Canis lupus Rho-associated protein kinase (ROCK2)

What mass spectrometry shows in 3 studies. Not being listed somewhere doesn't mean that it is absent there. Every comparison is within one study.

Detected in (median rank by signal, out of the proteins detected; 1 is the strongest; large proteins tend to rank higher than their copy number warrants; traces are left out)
- endothelial colony-forming cells  no. 1400 of 7200 (1 study)
- MDCK cells (Canis lupus familiaris with Influenza A virus)  no. 700 of 1300 (1 study)
- SI-6 cells (Canis lupus familiaris with Influenza A virus)  no. 740 of 1300 (1 study)
- mammary tumor  no. 1100 of 2000 (1 study)